**XELAEV_18017384mg HATPase_c domain-containing protein, Xenopus laevis [A0A1L8GY66]**

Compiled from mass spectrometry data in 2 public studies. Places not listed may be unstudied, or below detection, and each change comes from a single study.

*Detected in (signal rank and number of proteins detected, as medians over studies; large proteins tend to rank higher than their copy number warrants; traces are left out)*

* oocytes	rank 120 of 5100 (1 study)
* D11 blastomere	rank 200 of 430 (1 study)

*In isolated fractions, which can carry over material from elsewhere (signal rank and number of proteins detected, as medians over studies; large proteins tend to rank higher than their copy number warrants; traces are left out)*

* D11 blastomere, aspirated subcellular portion	rank 200 of 1200 (1 study)